Streptococcus pneumoniae xpt Xanthine phosphoribosyltransferase [B2ISU6]

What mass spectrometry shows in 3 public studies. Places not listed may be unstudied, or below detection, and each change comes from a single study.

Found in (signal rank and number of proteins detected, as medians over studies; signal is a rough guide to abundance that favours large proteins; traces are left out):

  cultured cells; rank 510 of 1100 (3 studies, 290 to 620)

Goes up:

  Streptococcus pneumoniae strain BHN418 cultured to exponential phase; in vivo-mimicking metal medium (IVM-CDM) vs standard CDM: 1.5-fold (n=3)
  cultures of Streptococcus pneumoniae strain 4496; RPMI with glucose vs serum: 5.4-fold (n=6)
  cultures of Streptococcus pneumoniae strain 4496; RPMI with galactose vs serum: 2.4-fold (n=6)
  cultures of Streptococcus pneumoniae strain 4559; RPMI with glucose vs serum: 9.4-fold (n=6)
  cultures of Streptococcus pneumoniae strain 4559; RPMI with galactose vs serum: 4.2-fold (n=6); this study has 2 more such comparisons

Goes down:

  cultures of Streptococcus pneumoniae strain 4496; galactose vs glucose as sugar in RPMI: 2-fold (n=6)
  cultures of Streptococcus pneumoniae strain 4559; galactose vs glucose as sugar in RPMI: 2.2-fold (n=6)
  cultures of Streptococcus pneumoniae strain 947; galactose vs glucose as sugar in RPMI: 2.1-fold (n=6)